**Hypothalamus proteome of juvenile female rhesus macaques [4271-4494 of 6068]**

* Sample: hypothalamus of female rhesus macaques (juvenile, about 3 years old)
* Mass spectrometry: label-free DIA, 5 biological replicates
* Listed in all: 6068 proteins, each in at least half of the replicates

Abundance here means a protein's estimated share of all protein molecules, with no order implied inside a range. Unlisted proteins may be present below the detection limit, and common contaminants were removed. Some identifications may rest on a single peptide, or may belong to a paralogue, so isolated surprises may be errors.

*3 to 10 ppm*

| gene or accession | accession | name |
| --- | --- | --- |
| A0A1D5Q1E8 | A0A1D5Q1E8 |  |
| A0A1D5Q3S8 | A0A1D5Q3S8 |  |
| A0A1D5Q3X8 | A0A1D5Q3X8 |  |
| A0A1D5Q7V1 | A0A1D5Q7V1 |  |
| A0A1D5Q9J4 | A0A1D5Q9J4 |  |
| A0A1D5QA63 | A0A1D5QA63 |  |
| A0A1D5QAF0 | A0A1D5QAF0 |  |
| A0A1D5QBJ8 | A0A1D5QBJ8 |  |
| A0A1D5QBM6 | A0A1D5QBM6 |  |
| A0A1D5QE22 | A0A1D5QE22 |  |
| A0A1D5QGJ6 | A0A1D5QGJ6 |  |
| A0A1D5QH53 | A0A1D5QH53 |  |
| A0A1D5QJW4 | A0A1D5QJW4 |  |
| A0A1D5QM15 | A0A1D5QM15 |  |
| A0A1D5QQ67 | A0A1D5QQ67 |  |
| A0A1D5QQV1 | A0A1D5QQV1 |  |
| A0A1D5QUF7 | A0A1D5QUF7 |  |
| A0A1D5QZS0 | A0A1D5QZS0 |  |
| A0A1D5R0G3 | A0A1D5R0G3 |  |
| A0A1D5R1J2 | A0A1D5R1J2 |  |
| A0A1D5R3L5 | A0A1D5R3L5 |  |
| A0A1D5R4E3 | A0A1D5R4E3 |  |
| A0A1D5R5W1 | A0A1D5R5W1 |  |
| A0A1D5RBN3 | A0A1D5RBN3 |  |
| A0A1D5RFM4 | A0A1D5RFM4 |  |
| A0A1D5RHF5 | A0A1D5RHF5 |  |
| A0A1D5RIU6 | A0A1D5RIU6 |  |
| ACBD6 | A0A1D5QZY3 | Acyl-CoA-binding domain-containing protein 6 |
| ACIN1 | A0A1D5QZ94 | Apoptotic chromatin condensation inducer in the nucleus |
| ADAM9 | F6SG12 | ADAM metallopeptidase domain 9 |
| ADGRB1 | F7GRY4 | Adhesion G protein-coupled receptor B1 |
| ADPGK | H9FCA4 | ADP-dependent glucokinase |
| ALDH16A1 | G7NLN8 | Aldehyde dehydrogenase family 16 member A1 |
| AMFR | H9FSX0 | E3 ubiquitin-protein ligase AMFR |
| ARHGEF11 | G7ME17 | Rho guanine nucleotide exchange factor 11 |
| ARHGEF12 | A0A1D5Q9F3 | Rho guanine nucleotide exchange factor 12 |
| ARL5B | F6SWA4 | ADP ribosylation factor like GTPase 5B |
| ATRN | F6X848 | Attractin |
| B3GLCT | A0A1D5QQ31 | Beta-1,3-glucosyltransferase |
| BCAP29 | A0A1D5QLW2 | tRNA-dihydrouridine(20a/20b) synthase [NAD(P)+]-like |
| CACNA1B | F7HMC6 | Voltage-dependent N-type calcium channel subunit alpha |
| CAD | A0A1D5QNQ2 | Carbamoyl-phosphate synthetase 2, aspartate transcarbamylase, and dihydroorotase |
| CAPN5 | F7EDT3 | Calpain-5 |
| CASP3 | H9G0F5 | Caspase-3 |
| CAVIN2 | F7BLE8 | Caveolae associated protein 2 |
| CCAR1 | F6TNW6 | Cell division cycle and apoptosis regulator protein 1 |
| CCDC132 | H9F9H5 | Coiled-coil domain-containing protein 132 isoform a |
| CFH | H9H3P6 | Complement factor H |
| CLCN7 | F7FFB3 | Chloride channel protein |
| CLPTM1L | F7CT38 | Lipid scramblase CLPTM1L |
| CNOT10 | I0FLB2 | CCR4-NOT transcription complex subunit 10 |
| COMMD6 | F7GXX0 | COMM domain-containing protein 6 |
| CPT1C | F7G7U0 | Carnitine palmitoyltransferase 1C |
| CRACDL | A0A1D5Q703 | CRACD like |
| CSPG5 | F7BKT3 | Chondroitin sulfate proteoglycan 5 |
| CYP7B1 | F7GUB0 | 25/26-hydroxycholesterol 7alpha-hydroxylase |
| DCUN1D5 | F7DJV7 | DCN1-like protein |
| DENND1A | A0A1D5R2I8 | DENN domain containing 1A |
| DFFA | F7HGW2 | DNA fragmentation factor subunit alpha |
| DGKE | G7NHQ2 | Diacylglycerol kinase |
| DGKI | A0A1D5QGA0 | Diacylglycerol kinase |
| DLGAP1 | G7NKE1 | DLG associated protein 1 |
| DMGDH | A0A1D5QMF3 | Dimethylglycine dehydrogenase, mitochondrial |
| DMXL1 | F7ACD2 | DmX-like protein 1 |
| DNER | A0A1D5QIJ9 | Delta/notch like EGF repeat containing |
| DNLZ | F7DSH9 | DNL-type zinc finger |
| DPP7 | H9EXB4 | Dipeptidyl peptidase 2 |
| DYNLRB2 | A0A1D5Q3W2 | Dynein light chain roadblock-type 2 |
| EGFR | A0A1D5QLH2 | Receptor protein-tyrosine kinase |
| EGK_00246 | G7MH17 | UBA domain-containing protein |
| EGK_02313 | G7N4K9 | Double-stranded RNA-binding protein Staufen homolog 1 |
| EGK_02462 | G7N4Z1 | Endoplasmic reticulum-Golgi intermediate compartment protein |
| EGK_02521 | G7N539 | GDP-fucose protein O-fucosyltransferase 1 |
| EGK_04214 | G7N5P5 | RAS protein activator like 1 |
| EGK_04494 | G7N878 | Sodium channel protein |
| EGK_05886 | G7NBN3 | 7-dehydrocholesterol reductase |
| EGK_06155 | G7ND27 | Transmembrane protein 132A |
| EGK_10857 | G7NNR7 | L-fucose dehydrogenase |
| EGK_11301 | G7MKC1 | N-alpha-acetyltransferase 50 |
| EGK_12373 | G7NQU8 | Tuberin |
| EGK_15541 | G7MSH5 | VPS10 domain-containing receptor SorCS2 |
| EGK_16133 | G7MS26 | ATP-binding cassette sub-family E member 1 |
| EGK_17385 | G7MWX2 | Complex I intermediate-associated protein 30, mitochondrial |
| EGK_18439 | G7MYY2 | Galactocerebrosidase |
| EIF4E2 | F7H359 | Eukaryotic translation initiation factor 4E type 2 |
| EMC7 | F7GVU4 | Endoplasmic reticulum membrane protein complex subunit 7 |
| ERMP1 | F7G2I9 | Endoplasmic reticulum metallopeptidase 1 |
| EXOC6 | A0A1D5Q137 | Exocyst complex component |
| F6QTW0 | F6QTW0 |  |
| F6QY71 | F6QY71 |  |
| F6S127 | F6S127 |  |
| F6TZC2 | F6TZC2 |  |
| F6VZB6 | F6VZB6 | Laminin G domain-containing protein |
| F6XVV5 | F6XVV5 |  |
| F7A4L9 | F7A4L9 |  |
| F7CVA5 | F7CVA5 |  |
| F7EBS1 | F7EBS1 |  |
| F7EFW1 | F7EFW1 | Ectonucleoside triphosphate diphosphohydrolase 1 |
| F7GBP8 | F7GBP8 |  |
| F7GHV7 | F7GHV7 |  |
| F7GRE8 | F7GRE8 |  |
| F7GSN5 | F7GSN5 |  |
| F7GWL9 | F7GWL9 |  |
| F7H8A9 | F7H8A9 |  |
| F7HQ21 | F7HQ21 |  |
| FAIM | F7F3T5 | Fas apoptotic inhibitory molecule 1 |
| FAM21A | H9FSC8 | WASH complex subunit FAM21A |
| FBXO41 | A0A1D5R6L2 | F-box only protein 41 |
| FBXO7 | H9EXE7 | F-box only protein 7 |
| FCRL5 | F7EQR1 | Fc receptor like 5 |
| FGFR1 | F7A4R9 | Fibroblast growth factor receptor |
| FIBP | F7F859 | FGF1 intracellular binding protein |
| FKBP9 | A0A1D5QGK8 | peptidylprolyl isomerase |
| FNDC10 | A0A1D5Q8E5 | Fibronectin type III domain containing 10 |
| FOXK1 | F6WXZ2 | Forkhead box protein K1 |
| FRMD4A | F7GYY1 | FERM domain containing 4A |
| GATC | G7N5Y7 | Glutamyl-tRNA(Gln) amidotransferase subunit C, mitochondrial |
| GFRA1 | F7GPD1 | GDNF family receptor alpha-1 |
| GLYR1 | F6X5H3 | Cytokine-like nuclear factor N-PAC |
| H9H2M7 | H9H2M7 |  |
| HDAC5 | F7GZK7 | Histone deacetylase |
| HID1 | A0A1D5R2E3 | HID1 domain containing |
| HTATSF1 | F7HDT6 | 17S U2 SnRNP complex component HTATSF1 |
| IGFBP5 | F6YKJ0 | Insulin-like growth factor-binding protein 5 |
| IGSF9B | F7E6K7 | Protein turtle homolog B |
| ILDR2 | A0A1D5QTG4 | Immunoglobulin like domain containing receptor 2 |
| IPO13 | G7MGL9 | Importin-13 |
| JAK1 | F6YLX1 | Tyrosine-protein kinase |
| KCTD16 | F6VK58 | Potassium channel tetramerization domain containing 16 |
| KIAA0930 | A0A1D5QAU6 | KIAA0930 |
| KIAA1191 | A0A1D5QAK4 | Putative monooxygenase p33MONOX |
| KLK6 | F6XIP4 | Kallikrein-6 isoform A preproprotein |
| KSR1 | F7F1U6 | Kinase suppressor of ras 1 |
| LCP1 | F7A8Z5 | Lymphocyte cytosolic protein 1 |
| LMCD1 | G7MKT4 | LIM and cysteine-rich domains protein 1 |
| LRFN3 | F7CQ48 | Leucine-rich repeat and fibronectin type-III domain-containing protein 3 |
| LRPAP1 | F7DRI7 | LDL receptor related protein associated protein 1 |
| LRRTM2 | H9FSQ7 | Leucine rich repeat transmembrane neuronal 2 |
| MB | F7ARV1 | Myoglobin |
| MBOAT2 | F7HG34 | Membrane bound O-acyltransferase domain containing 2 |
| MCF2L | H9F639 | Guanine nucleotide exchange factor DBS |
| MEAK7 | F6YCU1 | MTOR-associated protein MEAK7 |
| MINDY2 | A0A1D5QHZ4 | Ubiquitin carboxyl-terminal hydrolase |
| MPDZ | A0A1D5Q522 | Multiple PDZ domain protein |
| MPP7 | A0A1D5QS22 | MAGUK p55 subfamily member 7 |
| MRGPRF | A0A1D5QFH2 | Mas-related G-protein coupled receptor member F |
| MRPL37 | F7H0G3 | Large ribosomal subunit protein mL37 |
| MRPL46 | F7GG54 | Large ribosomal subunit protein mL46 |
| MRPL9 | F7EDQ0 | Large ribosomal subunit protein bL9m |
| MRPS22 | A0A1D5QV35 | Mitochondrial ribosomal protein S22 |
| MYL9 | G7N4X7 | Myosin light chain 9 |
| MYO1B | A0A1D5RKX1 | Unconventional myosin-Ib |
| NCOA7 | H9EVQ8 | Nuclear receptor coactivator 7 isoform 2 |
| NEK7 | A0A1D5QLT8 | NEK6-subfamily protein kinase |
| NEMF | F7ARM5 | Ribosome quality control complex subunit NEMF |
| NPC1 | A0A1D5Q618 | NPC intracellular cholesterol transporter 1 |
| NQO2 | F6THB0 | Ribosyldihydronicotinamide dehydrogenase [quinone] |
| NSMF | F7B8J7 | NMDA receptor synaptonuclear signaling and neuronal migration factor |
| NTNG1 | A0A1D5QRK2 | Netrin G1 |
| OTUD7B | F7BEE5 | OTU domain-containing protein 7B |
| PAAF1 | F7A0V2 | Proteasomal ATPase associated factor 1 |
| PALLD | F7E5P5 | Myopalladin |
| PAPSS1 | A0A1D5QUR0 | Bifunctional 3'-phosphoadenosine 5'-phosphosulfate synthase 1 |
| PCDH19 | F6USP1 | Protocadherin-19 |
| PIK3R4 | H9FTP6 | Phosphoinositide 3-kinase regulatory subunit 4 |
| PLEKHA5 | F6W4G8 | Pleckstrin homology domain containing A5 |
| PNMAL1 | H9FWL9 | PNMA-like protein 1 isoform a |
| PNPLA8 | F7H763 | Calcium-independent phospholipase A2-gamma |
| POLDIP2 | A0A1D5Q5R0 | Polymerase delta-interacting protein 2 |
| POLR2C | F6VRF4 | DNA-directed RNA polymerase II subunit RPB3 |
| PPP1R16A | F6TEI7 | Protein phosphatase 1 regulatory subunit 16A |
| PRPF4 | F6TT47 | U4/U6 small nuclear ribonucleoprotein Prp4 |
| PSME3 | A0A1D5QZ01 | Proteasome activator complex subunit 3 |
| QRSL1 | F7HTV5 | Glutamyl-tRNA(Gln) amidotransferase subunit A, mitochondrial |
| QTRT1 | H9EUR1 | Queuine tRNA-ribosyltransferase catalytic subunit 1 |
| RAB23 | F7GNA6 | Ras-related protein Rab-23 |
| RAD50 | A0A1D5QY99 | DNA repair protein RAD50 |
| RALGAPB | A0A1D5QJA8 | Ral GTPase-activating protein subunit beta |
| RAP2C | F6VPD5 | Ras-related protein Rap-2 |
| RAPH1 | F7CBE1 | Ras association (RalGDS/AF-6) and pleckstrin homology domains 1 |
| RNF114 | A0A1D5RH24 | E3 ubiquitin-protein ligase RNF114 |
| RNF123 | G7ML89 | E3 ubiquitin-protein ligase RNF123 |
| ROBO1 | F7C6B3 | Roundabout guidance receptor 1 |
| RTN4RL2 | F7GD14 | Reticulon-4 receptor-like 2 |
| SDC4 | F7FE95 | Syndecan |
| SEC63 | F7FPB6 | Translocation protein SEC63 homolog |
| SERPINE2 | F7HSW0 | Glia-derived nexin |
| SEZ6L | A0A1D5R0V5 | Seizure 6-like protein |
| SF3A1 | F7GEU6 | Splicing factor 3A subunit 1 |
| SF3B4 | F7FGV3 | Splicing factor 3B subunit 4 |
| SHFL | F7FBR3 | Shiftless antiviral inhibitor of ribosomal frameshifting |
| SLC22A6 | F7GJJ2 | Solute carrier family 22 member 6 |
| SLC6A12 | F7HP51 | Transporter |
| SNAP47 | F7GP77 | Synaptosomal-associated protein 47 |
| SPTLC2 | A0A1D5Q2N7 | serine C-palmitoyltransferase |
| SRSF6 | H9FYE8 | Serine and arginine rich splicing factor 6 |
| STK25 | A0A1D5Q1Q1 | non-specific serine/threonine protein kinase |
| STON2 | F7H5J4 | Stonin-2 |
| STRADA | A0A1D5QYD1 | STE20-related kinase adapter protein alpha |
| TAPT1 | F7GLW1 | Transmembrane anterior posterior transformation 1 |
| TBC1D5 | G7MJW9 | TBC1 domain family member 5 |
| TBCK | A0A1D5Q5Q1 | TBC1 domain containing kinase |
| TCF25 | H9FRJ4 | Transcription factor 25 |
| TFRC | I0FKY7 | Transferrin receptor protein 1 |
| THADA | F6XSA4 | tRNA (32-2'-O)-methyltransferase regulator THADA |
| THNSL2 | H9F4E0 | Threonine synthase-like 2 |
| TIMM23 | F7A0I0 | Mitochondrial import inner membrane translocase subunit TIM23 |
| TIMM44 | F7HS29 | Mitochondrial import inner membrane translocase subunit TIM44 |
| TMEM198 | H9EU83 | Transmembrane protein 198 |
| TMEM41A | F7HP78 | Transmembrane protein 41A |
| TMEM47 | F6SCM1 | Transmembrane protein 47 |
| TMEM55B | F6T137 | Phosphatidylinositol-4,5-bisphosphate 4-phosphatase |
| TMEM9 | F6ZEB5 | Transmembrane protein 9 |
| TMTC3 | F6VRM2 | Protein O-mannosyl-transferase TMTC3 |
| TNFRSF21 | G7MPI5 | Tumor necrosis factor receptor superfamily member 21 |
| TP53BP1 | A0A1D5RCN7 | TP53-binding protein 1 |
| TRAPPC14 | F7HJL4 | Trafficking protein particle complex subunit 14 |
| TRMT10C | F7EUC5 | tRNA methyltransferase 10 homolog C |
| UBAC1 | F7C939 | UBA domain containing 1 |
| UBQLN4 | F6R260 | Ubiquilin-4 |
| UNC119B | I0FGY1 | Protein unc-119 homolog B |
| VPS37C | F6V5N7 | VPS37C subunit of ESCRT-I |
| WDR20 | H9ELU0 | WD repeat-containing protein 20 isoform 3 |
| WWOX | H9ZA14 | WW domain-containing oxidoreductase |